Pde11 – Dual 3',5'-cyclic-AMP and -GMP phosphodiesterase 11, Drosophila melanogaster

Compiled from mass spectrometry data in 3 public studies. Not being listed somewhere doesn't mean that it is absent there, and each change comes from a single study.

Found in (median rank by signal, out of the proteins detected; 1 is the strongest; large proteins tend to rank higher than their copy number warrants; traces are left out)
S2R+ cells — rank 2200 of 4200 (1 study)
prepupa — rank 4400 of 6900 (1 study)

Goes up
chromatin-enriched fraction of Drosophila ovarian somatic cells (OSCs) | Piwi knockdown vs EGFP control knockdown | 2.4x (n=3)